## Eif4a1 – Uncharacterized protein, Cavia porcellus

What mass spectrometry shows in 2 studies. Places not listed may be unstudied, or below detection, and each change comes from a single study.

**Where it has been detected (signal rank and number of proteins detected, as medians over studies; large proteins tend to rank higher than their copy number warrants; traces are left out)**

* sclera; no. 320 of 6100 (1 study)
* retina; no. 1000 of 6600 (1 study)
* choroid; no. 1200 of 6700 (1 study)

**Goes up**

* left ventricle free wall of guinea pig hearts | aortic constriction plus isoproterenol heart failure vs sham control | 1.3-fold (n=4)